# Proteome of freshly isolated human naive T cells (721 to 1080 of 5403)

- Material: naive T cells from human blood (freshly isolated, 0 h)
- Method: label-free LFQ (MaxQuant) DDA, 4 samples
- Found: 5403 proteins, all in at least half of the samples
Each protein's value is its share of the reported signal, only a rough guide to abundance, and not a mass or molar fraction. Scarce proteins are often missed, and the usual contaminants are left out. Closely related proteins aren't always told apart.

721. CAPN2 Calpain-2 catalytic subunit [P17655]  0.026%
722. PSMB4 Proteasome subunit beta type-4 [P28070]  0.026%
723. THYN1 Thymocyte nuclear protein 1 [Q9P016]  0.026%
724. LPXN Leupaxin [O60711]  0.026%
725. H1-4 Histone H1.4 [P10412]  0.026%
726. PIP4K2A Phosphatidylinositol 5-phosphate 4-kinase type-2 alpha [P48426]  0.026%
727. RPS24 Small ribosomal subunit protein eS24 [P62847]  0.026%
728. RSL1D1 Ribosomal L1 domain-containing protein 1 [O76021]  0.026%
729. ERAP1 Endoplasmic reticulum aminopeptidase 1 [Q9NZ08]  0.026%
730. DNAJC8 DnaJ homolog subfamily C member 8 [O75937]  0.026%
731. TPM4 Tropomyosin alpha-4 chain [P67936]  0.026%
732. PSMD7 26S proteasome non-ATPase regulatory subunit 7 [P51665]  0.026%
733. RPL34 Large ribosomal subunit protein eL34 [P49207]  0.026%
734. COX4I1 Cytochrome c oxidase subunit 4 isoform 1, mitochondrial [P13073]  0.026%
735. FLII Protein flightless-1 homolog [Q13045]  0.026%
736. UBR4 E3 ubiquitin-protein ligase UBR4 [Q5T4S7]  0.025%
737. NEK9 Serine/threonine-protein kinase Nek9 [Q8TD19]  0.025%
738. C5 Complement C5 [P01031]  0.025%
739. PSMC5 26S proteasome regulatory subunit 8 [P62195]  0.025%
740. COX5B Cytochrome c oxidase subunit 5B, mitochondrial [P10606]  0.025%
741. SNRPF Small nuclear ribonucleoprotein F [P62306]  0.025%
742. SRRM2 Serine/arginine repetitive matrix protein 2 [Q9UQ35]  0.025%
743. TSTD1 Thiosulfate:glutathione sulfurtransferase [Q8NFU3]  0.025%
744. PAFAH1B2 Platelet-activating factor acetylhydrolase IB subunit alpha2 [P68402]  0.025%
745. ETFB Electron transfer flavoprotein subunit beta [P38117]  0.025%
746. NIPSNAP1 Protein NipSnap homolog 1 [Q9BPW8]  0.025%
747. CAT Catalase [P04040]  0.025%
748. BCLAF1 Bcl-2-associated transcription factor 1 [Q9NYF8]  0.025%
749. AHSG Alpha-2-HS-glycoprotein [P02765]  0.025%, detected in 3 of 4
750. FARSA Phenylalanine--tRNA ligase alpha subunit [Q9Y285]  0.025%
751. PSMD3 26S proteasome non-ATPase regulatory subunit 3 [O43242]  0.025%
752. PSMC6 26S proteasome regulatory subunit 10B [P62333]  0.025%
753. CAB39 Calcium-binding protein 39 [Q9Y376]  0.025%
754. PNN Pinin [Q9H307]  0.025%
755. LRRC47 Leucine-rich repeat-containing protein 47 [Q8N1G4]  0.025%
756. NSUN2 RNA cytosine C(5)-methyltransferase NSUN2 [Q08J23]  0.025%
757. PPP1R12A Protein phosphatase 1 regulatory subunit 12A [O14974]  0.025%
758. EIF4H Eukaryotic translation initiation factor 4H [Q15056]  0.025%
759. GPX1 Glutathione peroxidase 1 [P07203]  0.025%
760. SERPINB6 Serpin B6 [P35237]  0.025%
761. SERPIND1 Heparin cofactor 2 [P05546]  0.025%
762. TCOF1 Treacle protein [Q13428]  0.024%
763. TCEA1 Transcription elongation factor A protein 1 [P23193]  0.024%
764. EPPK1 Epiplakin [P58107]  0.024%
765. CAST Calpastatin [P20810]  0.024%
766. SRI Sorcin [P30626]  0.024%
767. LARS1 Leucine--tRNA ligase, cytoplasmic [Q9P2J5]  0.024%
768. CCAR1 Cell division cycle and apoptosis regulator protein 1 [Q8IX12]  0.024%
769. CD5 T-cell surface glycoprotein CD5 [P06127]  0.024%
770. UPF1 Regulator of nonsense transcripts 1 [Q92900]  0.024%
771. PSMD6 26S proteasome non-ATPase regulatory subunit 6 [Q15008]  0.024%
772. OAS3 2'-5'-oligoadenylate synthase 3 [Q9Y6K5]  0.024%
773. SAFB2 Scaffold attachment factor B2 [Q14151]  0.024%
774. SDHB Succinate dehydrogenase [ubiquinone] iron-sulfur subunit, mitochondrial [P21912]  0.024%
775. SELENOH Selenoprotein H [Q8IZQ5]  0.024%
776. XRN2 5'-3' exoribonuclease 2 [Q9H0D6]  0.024%
777. STAT3 Signal transducer and activator of transcription 3 [P40763]  0.024%
778. APOL1 Apolipoprotein L1 [O14791]  0.024%, detected in 3 of 4
779. IDH3A Isocitrate dehydrogenase [NAD] subunit alpha, mitochondrial [P50213]  0.024%
780. ADSL Adenylosuccinate lyase [P30566]  0.024%
781. PACS1 Phosphofurin acidic cluster sorting protein 1 [Q6VY07]  0.024%
782. CAD Multifunctional protein CAD [P27708]  0.023%
783. GSTM2 Glutathione S-transferase Mu 2 [P28161]  0.023%
784. FKBP1A Peptidyl-prolyl cis-trans isomerase FKBP1A [P62942]  0.023%
785. EIF4G1 Eukaryotic translation initiation factor 4 gamma 1 [Q04637]  0.023%
786. OPA1 Dynamin-like GTPase OPA1, mitochondrial [O60313]  0.023%
787. NUDT21 Cleavage and polyadenylation specificity factor subunit 5 [O43809]  0.023%
788. CDV3 Protein CDV3 homolog [Q9UKY7]  0.023%
789. RAB11B Ras-related protein Rab-11B [Q15907]  0.023%
790. RBM8A RNA-binding protein 8A [Q9Y5S9]  0.023%
791. VDAC1 Non-selective voltage-gated ion channel VDAC1 [P21796]  0.023%
792. ITGB2 Integrin beta-2 [P05107]  0.023%
793. RMC1 Regulator of MON1-CCZ1 complex [Q96DM3]  0.023%
794. COPS4 COP9 signalosome complex subunit 4 [Q9BT78]  0.023%
795. HPCAL1/HPCA Hippocalcin-like protein 1 [P37235]  0.023%
796. SP100 Nuclear autoantigen Sp-100 [P23497]  0.023%
797. APMAP Adipocyte plasma membrane-associated protein [Q9HDC9]  0.023%
798. PSMC3 26S proteasome regulatory subunit 6A [P17980]  0.023%
799. EIF3E Eukaryotic translation initiation factor 3 subunit E [P60228]  0.023%
800. SNRNP40 U5 small nuclear ribonucleoprotein 40 kDa protein [Q96DI7]  0.023%
801. MARS1 Methionine--tRNA ligase, cytoplasmic [P56192]  0.023%
802. RBM39 RNA-binding protein 39 [Q14498]  0.023%
803. VCL Vinculin [P18206]  0.023%
804. TRMT112 Multifunctional methyltransferase subunit TRM112-like protein [Q9UI30]  0.023%
805. NAPA Alpha-soluble NSF attachment protein [P54920]  0.023%
806. IPO5 Importin-5 [O00410]  0.023%
807. GC Vitamin D-binding protein [D6RF35]  0.023%
808. ARHGEF18 Rho guanine nucleotide exchange factor 18 [A0A087WZG4]  0.023%
809. DCPS m7GpppX diphosphatase [Q96C86]  0.023%
810. RARS1 Arginine--tRNA ligase, cytoplasmic [P54136]  0.023%
811. FKBP3 Peptidyl-prolyl cis-trans isomerase FKBP3 [Q00688]  0.023%
812. ATP2A3 Sarcoplasmic/endoplasmic reticulum calcium ATPase 3 [Q93084]  0.022%
813. PAICS Bifunctional phosphoribosylaminoimidazole carboxylase/phosphoribosylaminoimidazole succinocarboxamide synthetase [P22234]  0.022%
814. DDX18 ATP-dependent RNA helicase DDX18 [Q9NVP1]  0.022%
815. RASGRP2 RAS guanyl-releasing protein 2 [Q7LDG7]  0.022%
816. LRRFIP1 Leucine-rich repeat flightless-interacting protein 1 [Q32MZ4]  0.022%
817. VDAC3 Non-selective voltage-gated ion channel VDAC3 [Q9Y277]  0.022%
818. PSMC1 26S proteasome regulatory subunit 4 [P62191]  0.022%
819. CBX5 Chromobox protein homolog 5 [P45973]  0.022%
820. PREP Prolyl endopeptidase [P48147]  0.022%
821. POLR2A DNA-directed RNA polymerase II subunit RPB1 [P24928]  0.022%
822. MAP2K2 Dual specificity mitogen-activated protein kinase kinase 2 [P36507]  0.022%
823. CARS1 Cysteine--tRNA ligase, cytoplasmic [P49589]  0.022%
824. EIF3D Eukaryotic translation initiation factor 3 subunit D [O15371]  0.022%
825. TF Serotransferrin [P02787]  0.022%
826. FAM98B Protein FAM98B [Q52LJ0]  0.022%
827. IGLL5/IGLC1 Immunoglobulin lambda-like polypeptide 5 [B9A064]  0.022%, detected in 3 of 4
828. PRMT1 Protein arginine N-methyltransferase 1 [Q99873]  0.022%
829. APOC1 Apolipoprotein C-I [P02654]  0.022%, detected in 3 of 4
830. YBX1 Y-box-binding protein 1 [P67809]  0.022%
831. ESYT2 Extended synaptotagmin-2 [A0FGR8]  0.022%
832. DDX24 ATP-dependent RNA helicase DDX24 [Q9GZR7]  0.022%
833. ARL6IP5 PRA1 family protein 3 [O75915]  0.022%
834. STK26 Serine/threonine-protein kinase 26 [Q9P289]  0.021%
835. FH Fumarate hydratase, mitochondrial [P07954]  0.021%
836. PUF60 Poly(U)-binding-splicing factor PUF60 [Q9UHX1]  0.021%
837. RO60 RNA-binding protein RO60 [P10155]  0.021%
838. MTHFD1 C-1-tetrahydrofolate synthase, cytoplasmic [P11586]  0.021%
839. ARCN1 Coatomer subunit delta [P48444]  0.021%
840. GNB2 Guanine nucleotide-binding protein G(I)/G(S)/G(T) subunit beta-2 [P62879]  0.021%
841. MTAP S-methyl-5'-thioadenosine phosphorylase [Q13126]  0.021%
842. MPI Mannose-6-phosphate isomerase [P34949]  0.021%
843. LYPLA2 Acyl-protein thioesterase 2 [O95372]  0.021%
844. PRPF6 Pre-mRNA-processing factor 6 [O94906]  0.021%
845. FUS RNA-binding protein FUS [P35637]  0.021%
846. RPN2 Dolichyl-diphosphooligosaccharide--protein glycosyltransferase subunit 2 [P04844]  0.021%
847. FKBP4 Peptidyl-prolyl cis-trans isomerase FKBP4 [Q02790]  0.021%
848. MT-CO2 Cytochrome c oxidase subunit 2 [P00403]  0.021%
849. BOLA2 BolA-like protein 2 [Q9H3K6]  0.021%
850. CNOT1 CCR4-NOT transcription complex subunit 1 [A5YKK6]  0.021%
851. CD44 CD44 antigen [P16070]  0.021%
852. TTR Transthyretin [P02766]  0.021%, detected in 3 of 4
853. CACYBP Calcyclin-binding protein [Q9HB71]  0.021%
854. NFKB2 Nuclear factor NF-kappa-B p100 subunit [Q00653]  0.021%
855. AAK1 AP2-associated protein kinase 1 [Q2M2I8]  0.021%
856. AP2A1 AP-2 complex subunit alpha-1 [O95782]  0.021%
857. ZNF512 Zinc finger protein 512 [Q96ME7]  0.021%
858. RIPOR2 Rho family-interacting cell polarization regulator 2 [Q9Y4F9]  0.021%
859. ARHGEF6 Rho guanine nucleotide exchange factor 6 [Q15052]  0.021%
860. SEPHS1 Selenide, water dikinase 1 [P49903]  0.021%
861. ACAT2 Acetyl-CoA acetyltransferase, cytosolic [Q9BWD1]  0.021%
862. RPS29 Small ribosomal subunit protein uS14 [P62273]  0.02%
863. NSF Vesicle-fusing ATPase [P46459]  0.02%
864. WARS1 Tryptophan--tRNA ligase, cytoplasmic [P23381]  0.02%
865. DCTN2 Dynactin subunit 2 [Q13561]  0.02%
866. HLA-A HLA class I histocompatibility antigen, A alpha chain [P04439]  0.02%
867. RBM25 RNA-binding protein 25 [P49756]  0.02%
868. CMPK1 UMP-CMP kinase [P30085]  0.02%
869. RAD23B UV excision repair protein RAD23 homolog B [P54727]  0.02%
870. TAP2 Antigen peptide transporter 2 [Q03519]  0.02%
871. HSPA6 Heat shock 70 kDa protein 6 [P17066]  0.02%
872. MYH14 Myosin-14 [Q7Z406]  0.02%
873. NDUFS2 NADH dehydrogenase [ubiquinone] iron-sulfur protein 2, mitochondrial [O75306]  0.02%
874. CPNE3 Copine-3 [O75131]  0.02%
875. HMGN4 High mobility group nucleosome-binding domain-containing protein 4 [O00479]  0.02%
876. PIK3R1 Phosphatidylinositol 3-kinase regulatory subunit alpha [P27986]  0.02%
877. CDC5L Cell division cycle 5-like protein [Q99459]  0.02%
878. MX2 Interferon-induced GTP-binding protein Mx2 [P20592]  0.02%
879. NASP Nuclear autoantigenic sperm protein [P49321]  0.02%
880. PIK3CD Phosphatidylinositol 4,5-bisphosphate 3-kinase catalytic subunit delta isoform [O00329]  0.02%
881. USP24 Ubiquitin carboxyl-terminal hydrolase 24 [Q9UPU5]  0.02%
882. CYB5R3 NADH-cytochrome b5 reductase 3 [P00387]  0.02%
883. HSPE1 10 kDa heat shock protein, mitochondrial [P61604]  0.02%
884. ACTR1A Alpha-centractin [P61163]  0.02%
885. BRCC3 Lys-63-specific deubiquitinase BRCC36 [P46736]  0.02%
886. GTF2I General transcription factor II-I [P78347]  0.02%
887. NDUFV1 NADH dehydrogenase [ubiquinone] flavoprotein 1, mitochondrial [P49821]  0.02%
888. DNAJB1 DnaJ homolog subfamily B member 1 [P25685]  0.02%
889. PLG Plasminogen [P00747]  0.02%
890. SH3BGRL Adapter SH3BGRL [O75368]  0.02%
891. ADK Adenosine kinase [P55263]  0.02%
892. PLCG1 1-phosphatidylinositol 4,5-bisphosphate phosphodiesterase gamma-1 [P19174]  0.02%
893. PABPN1 Polyadenylate-binding protein 2 [Q86U42]  0.02%
894. NAP1L1 Nucleosome assembly protein 1-like 1 [P55209]  0.02%
895. NSFL1C NSFL1 cofactor p47 [Q9UNZ2]  0.02%
896. MAP4 Microtubule-associated protein 4 [P27816]  0.02%
897. NCKAP1L Nck-associated protein 1-like [P55160]  0.02%
898. OXSR1 Serine/threonine-protein kinase OSR1 [O95747]  0.02%
899. PPP1R7 Protein phosphatase 1 regulatory subunit 7 [Q15435]  0.019%
900. PPP6R1 Serine/threonine-protein phosphatase 6 regulatory subunit 1 [Q9UPN7]  0.019%
901. STAG2 Cohesin subunit SA-2 [Q8N3U4]  0.019%
902. ANP32E Acidic leucine-rich nuclear phosphoprotein 32 family member E [Q9BTT0]  0.019%
903. UBE2D3 Ubiquitin-conjugating enzyme E2 D3 [P61077]  0.019%
904. CMAS N-acylneuraminate cytidylyltransferase [Q8NFW8]  0.019%
905. GLS Glutaminase kidney isoform, mitochondrial [O94925]  0.019%
906. DDX23 Probable ATP-dependent RNA helicase DDX23 [Q9BUQ8]  0.019%
907. SNRPA U1 small nuclear ribonucleoprotein A [P09012]  0.019%
908. LHPP Phospholysine phosphohistidine inorganic pyrophosphate phosphatase [Q9H008]  0.019%
909. RPL37A Large ribosomal subunit protein eL43 [P61513]  0.019%
910. NDUFA5 NADH dehydrogenase [ubiquinone] 1 alpha subcomplex subunit 5 [Q16718]  0.019%
911. RANGAP1 Ran GTPase-activating protein 1 [P46060]  0.019%
912. AKR7A2 Aflatoxin B1 aldehyde reductase member 2 [O43488]  0.019%
913. USP9X Ubiquitin carboxyl-terminal hydrolase 9X [Q93008]  0.019%
914. SASH3 SAM and SH3 domain-containing protein 3 [O75995]  0.019%
915. LANCL1 Glutathione S-transferase LANCL1 [O43813]  0.019%
916. EIF4B Eukaryotic translation initiation factor 4B [P23588]  0.019%
917. GAR1 H/ACA ribonucleoprotein complex subunit 1 [Q9NY12]  0.019%
918. SEC31A Protein transport protein Sec31A [O94979]  0.019%
919. WDR82 WD repeat-containing protein 82 [Q6UXN9]  0.019%
920. RAD50 DNA repair protein RAD50 [Q92878]  0.019%
921. RPL38 Large ribosomal subunit protein eL38 [P63173]  0.019%
922. FLOT2 Flotillin-2 [Q14254]  0.019%
923. CRKL Crk-like protein [P46109]  0.019%
924. NMT1 Glycylpeptide N-tetradecanoyltransferase 1 [P30419]  0.019%
925. SEC22B Vesicle-trafficking protein SEC22b [O75396]  0.019%
926. PXN Paxillin [P49023]  0.019%
927. PSMD12 26S proteasome non-ATPase regulatory subunit 12 [O00232]  0.019%
928. RCSD1 CapZ-interacting protein [Q6JBY9]  0.018%
929. TTLL12 Tubulin--tyrosine ligase-like protein 12 [Q14166]  0.018%
930. PRKAR2A cAMP-dependent protein kinase type II-alpha regulatory subunit [P13861]  0.018%
931. HUWE1 E3 ubiquitin-protein ligase HUWE1 [Q7Z6Z7]  0.018%
932. ME2 NAD-dependent malic enzyme, mitochondrial [P23368]  0.018%
933. TARS1 Threonine--tRNA ligase 1, cytoplasmic [P26639]  0.018%
934. AGL Glycogen debranching enzyme [P35573]  0.018%
935. IPO4 Importin-4 [Q8TEX9]  0.018%
936. NOSIP Nitric oxide synthase-interacting protein [Q9Y314]  0.018%
937. PFKP ATP-dependent 6-phosphofructokinase, platelet type [Q01813]  0.018%
938. EIF3H Eukaryotic translation initiation factor 3 subunit H [O15372]  0.018%
939. CDC37 Hsp90 co-chaperone Cdc37 [Q16543]  0.018%
940. NUP50 Nuclear pore complex protein Nup50 [Q9UKX7]  0.018%
941. PRKACB cAMP-dependent protein kinase catalytic subunit beta [P22694]  0.018%
942. POLR2B DNA-directed RNA polymerase II subunit RPB2 [P30876]  0.018%
943. WAS Actin nucleation-promoting factor WAS [P42768]  0.018%
944. ERP29 Endoplasmic reticulum resident protein 29 [P30040]  0.018%
945. PTBP3 Polypyrimidine tract-binding protein 3 [O95758]  0.018%
946. COX6A1 Cytochrome c oxidase subunit 6A1, mitochondrial [P12074]  0.018%
947. H2AC21 Histone H2A type 2-B [Q8IUE6]  0.018%
948. ARHGAP1 Rho GTPase-activating protein 1 [Q07960]  0.018%
949. FN1 Fibronectin [P02751]  0.018%
950. GNPDA1 Glucosamine-6-phosphate deaminase 1 [P46926]  0.018%
951. RAVER1 Ribonucleoprotein PTB-binding 1 [Q8IY67]  0.018%
952. TPP1 Tripeptidyl-peptidase 1 [O14773]  0.018%
953. SNX2 Sorting nexin-2 [O60749]  0.018%
954. PCYOX1 Prenylcysteine oxidase 1 [Q9UHG3]  0.018%
955. SYNE1 Nesprin-1 [A0A0C4DG40]  0.018%
956. NAA15 N-alpha-acetyltransferase 15, NatA auxiliary subunit [Q9BXJ9]  0.018%
957. PPP1CB Serine/threonine-protein phosphatase PP1-beta catalytic subunit [P62140]  0.018%
958. TFAM Transcription factor A, mitochondrial [Q00059]  0.018%
959. TNFAIP8 Tumor necrosis factor alpha-induced protein 8 [O95379]  0.018%
960. ERO1A ERO1-like protein alpha [Q96HE7]  0.018%
961. ACP1 Low molecular weight phosphotyrosine protein phosphatase [P24666]  0.018%
962. MTREX Exosome RNA helicase MTR4 [P42285]  0.018%
963. GARS1 Glycine--tRNA ligase [P41250]  0.017%
964. EIF3G Eukaryotic translation initiation factor 3 subunit G [O75821]  0.017%
965. RAB6A/RAB6B Ras-related protein Rab-6A [P20340]  0.017%
966. BAZ1B Tyrosine-protein kinase BAZ1B [Q9UIG0]  0.017%
967. HPRT1 Hypoxanthine-guanine phosphoribosyltransferase [P00492]  0.017%
968. OXCT1 Succinyl-CoA:3-ketoacid coenzyme A transferase 1, mitochondrial [P55809]  0.017%
969. PDCD6 Programmed cell death protein 6 [O75340]  0.017%
970. SMARCA2 SWI/SNF-related matrix-associated actin-dependent regulator of chromatin subfamily A member 2 [P51531]  0.017%
971. RAB14 Ras-related protein Rab-14 [P61106]  0.017%
972. LAP3 Cytosol aminopeptidase [P28838]  0.017%
973. ETHE1 Persulfide dioxygenase ETHE1, mitochondrial [O95571]  0.017%
974. KTN1 Kinectin [Q86UP2]  0.017%
975. IMPA1 Inositol monophosphatase 1 [P29218]  0.017%
976. TPT1 Translationally-controlled tumor protein [P13693]  0.017%
977. CD2AP CD2-associated protein [Q9Y5K6]  0.017%
978. RPL39/RPL39P5 Large ribosomal subunit protein eL39 [P62891]  0.017%
979. UBLCP1 Ubiquitin-like domain-containing CTD phosphatase 1 [Q8WVY7]  0.017%
980. VPS29 Vacuolar protein sorting-associated protein 29 [Q9UBQ0]  0.017%
981. BTF3 Transcription factor BTF3 [P20290]  0.017%
982. DDX42 ATP-dependent RNA helicase DDX42 [Q86XP3]  0.017%
983. OSTF1 Osteoclast-stimulating factor 1 [Q92882]  0.017%
984. SRSF10 Serine/arginine-rich splicing factor 10 [O75494]  0.017%
985. ERAP2 Endoplasmic reticulum aminopeptidase 2 [Q6P179]  0.017%
986. PSMB9 Proteasome subunit beta type-9 [P28065]  0.017%
987. C4B Complement C4-B [P0C0L5]  0.017%, detected in 3 of 4
988. ALDH16A1 Aldehyde dehydrogenase family 16 member A1 [Q8IZ83]  0.017%
989. NUP93 Nuclear pore complex protein Nup93 [Q8N1F7]  0.017%
990. PLIN3 Perilipin-3 [O60664]  0.017%
991. PAFAH1B3 Platelet-activating factor acetylhydrolase IB subunit alpha1 [Q15102]  0.017%
992. ACLY ATP-citrate synthase [P53396]  0.017%
993. CASP1 Caspase-1 [P29466]  0.017%
994. TPD52L2 Tumor protein D54 [O43399]  0.017%
995. ALAD Delta-aminolevulinic acid dehydratase [P13716]  0.017%
996. RNPEP Aminopeptidase B [Q9H4A4]  0.017%
997. NAGK N-acetyl-D-glucosamine kinase [Q9UJ70]  0.017%
998. COX7A2 Cytochrome c oxidase subunit 7A2, mitochondrial [P14406]  0.017%
999. SUCLA2 Succinate--CoA ligase [ADP-forming] subunit beta, mitochondrial [Q9P2R7]  0.016%
1000. RPL36AL Ribosomal protein eL42-like [Q969Q0]  0.016%
1001. TKFC Triokinase/FMN cyclase [Q3LXA3]  0.016%
1002. ATP5PF ATP synthase peripheral stalk subunit F6, mitochondrial [P18859]  0.016%
1003. STRAP Serine-threonine kinase receptor-associated protein [Q9Y3F4]  0.016%
1004. SUPT5H Transcription elongation factor SPT5 [O00267]  0.016%
1005. ALDH6A1 Methylmalonate-semialdehyde/malonate-semialdehyde dehydrogenase [acylating], mitochondrial [Q02252]  0.016%
1006. PDCD10 Programmed cell death protein 10 [Q9BUL8]  0.016%
1007. ITGAL Integrin alpha-L [P20701]  0.016%
1008. UFL1 E3 UFM1-protein ligase 1 [O94874]  0.016%
1009. RAB1A Ras-related protein Rab-1A [P62820]  0.016%
1010. EML3 Echinoderm microtubule-associated protein-like 3 [Q32P44]  0.016%
1011. CUTC Copper homeostasis protein cutC homolog [Q9NTM9]  0.016%
1012. DDX19A/DDX19B ATP-dependent RNA helicase DDX19A [Q9NUU7]  0.016%
1013. PRKCB Protein kinase C beta type [P05771]  0.016%
1014. UNC13D Protein unc-13 homolog D [Q70J99]  0.016%
1015. SRP68 Signal recognition particle subunit SRP68 [Q9UHB9]  0.016%
1016. SRP72 Signal recognition particle subunit SRP72 [O76094]  0.016%
1017. CUL3 Cullin-3 [Q13618]  0.016%
1018. MAT2B Methionine adenosyltransferase 2 subunit beta [Q9NZL9]  0.016%
1019. SIN3A Paired amphipathic helix protein Sin3a [Q96ST3]  0.016%
1020. FAU Ubiquitin-like FUBI-ribosomal protein eS30 fusion protein [P62861]  0.016%
1021. CSNK2A1/CSNK2A3 Casein kinase II subunit alpha [P68400]  0.016%
1022. LCP2 Lymphocyte cytosolic protein 2 [Q13094]  0.016%
1023. MBNL1 Muscleblind-like protein 1 [Q9NR56]  0.016%
1024. HPR Haptoglobin-related protein [P00739]  0.016%, detected in 3 of 4
1025. GRK2 Beta-adrenergic receptor kinase 1 [P25098]  0.016%
1026. BACC1 BPTF-associated chromatin complex component 1 [Q8IXM2]  0.016%
1027. PLPBP Pyridoxal phosphate homeostasis protein [O94903]  0.016%
1028. U2SURP U2 snRNP-associated SURP motif-containing protein [O15042]  0.016%
1029. NUP205 Nuclear pore complex protein Nup205 [Q92621]  0.016%
1030. GART Trifunctional purine biosynthetic protein adenosine-3 [P22102]  0.016%
1031. SKP1 S-phase kinase-associated protein 1 [P63208]  0.016%
1032. OLA1 Obg-like ATPase 1 [Q9NTK5]  0.016%
1033. GMPS GMP synthase [glutamine-hydrolyzing] [P49915]  0.016%
1034. PURA Transcriptional activator protein Pur-alpha [Q00577]  0.016%
1035. IPO7 Importin-7 [O95373]  0.016%
1036. STRN Striatin [O43815]  0.016%
1037. NUDT5 ADP-sugar pyrophosphatase [Q9UKK9]  0.015%
1038. MYO18A Unconventional myosin-XVIIIa [Q92614]  0.015%
1039. SSBP1 Single-stranded DNA-binding protein, mitochondrial [Q04837]  0.015%
1040. DDX39A ATP-dependent RNA helicase DDX39A [O00148]  0.015%
1041. FGD3 FYVE, RhoGEF and PH domain-containing protein 3 [Q5JSP0]  0.015%
1042. COPS2 COP9 signalosome complex subunit 2 [P61201]  0.015%
1043. CTCF Transcriptional repressor CTCF [P49711]  0.015%
1044. NAXE NAD(P)H-hydrate epimerase [Q8NCW5]  0.015%
1045. BPNT1 3'(2'),5'-bisphosphate nucleotidase 1 [O95861]  0.015%
1046. HTATSF1 17S U2 SnRNP complex component HTATSF1 [O43719]  0.015%
1047. CNBP CCHC-type zinc finger nucleic acid binding protein [P62633]  0.015%
1048. CUL4B Cullin-4B [Q13620]  0.015%
1049. LRBA Lipopolysaccharide-responsive and beige-like anchor protein [P50851]  0.015%
1050. MYBBP1A Myb-binding protein 1A [Q9BQG0]  0.015%
1051. NDUFA10 NADH dehydrogenase [ubiquinone] 1 alpha subcomplex subunit 10, mitochondrial [O95299]  0.015%
1052. RAB5C Ras-related protein Rab-5C [P51148]  0.015%
1053. EIF2S2 Eukaryotic translation initiation factor 2 subunit 2 [P20042]  0.015%
1054. PRPF31 U4/U6 small nuclear ribonucleoprotein Prp31 [Q8WWY3]  0.015%
1055. NDUFA9 NADH dehydrogenase [ubiquinone] 1 alpha subcomplex subunit 9, mitochondrial [Q16795]  0.015%
1056. EIF5B Eukaryotic translation initiation factor 5B [O60841]  0.015%
1057. DNAJC9 DnaJ homolog subfamily C member 9 [Q8WXX5]  0.015%
1058. TBCA Tubulin-specific chaperone A [O75347]  0.015%
1059. FBP1 Fructose-1,6-bisphosphatase 1 [P09467]  0.015%
1060. PDXK Pyridoxal kinase [O00764]  0.015%
1061. RAD21 Double-strand-break repair protein rad21 homolog [O60216]  0.015%
1062. NUP155 Nuclear pore complex protein Nup155 [O75694]  0.015%
1063. PPP2R4 Serine/threonine-protein phosphatase 2A activator [A6PVN5]  0.015%
1064. ZNF22 Zinc finger protein 22 [P17026]  0.015%
1065. SBDS Ribosome maturation protein SBDS [Q9Y3A5]  0.015%
1066. IKZF1 DNA-binding protein Ikaros [Q13422]  0.015%
1067. OAS2 2'-5'-oligoadenylate synthase 2 [P29728]  0.015%
1068. GPX4 Phospholipid hydroperoxide glutathione peroxidase GPX4 [P36969]  0.015%
1069. FAM107B Protein FAM107B [Q9H098]  0.015%
1070. CD6 T-cell differentiation antigen CD6 [P30203]  0.015%
1071. KIF2A Kinesin-like protein KIF2A [O00139]  0.015%
1072. DDOST Dolichyl-diphosphooligosaccharide--protein glycosyltransferase 48 kDa subunit [P39656]  0.015%
1073. ROCK1 Rho-associated protein kinase 1 [Q13464]  0.015%
1074. SEC13 Protein SEC13 homolog [P55735]  0.015%
1075. DLAT Dihydrolipoyllysine-residue acetyltransferase component of pyruvate dehydrogenase complex, mitochondrial [P10515]  0.015%
1076. ADA Adenosine deaminase [P00813]  0.015%
1077. SULT1B1 Sulfotransferase 1B1 [O43704]  0.015%
1078. DPY30 Protein dpy-30 homolog [Q9C005]  0.015%
1079. GFUS GDP-L-fucose synthase [Q13630]  0.015%
1080. MGMT Methylated-DNA--protein-cysteine methyltransferase [P16455]  0.015%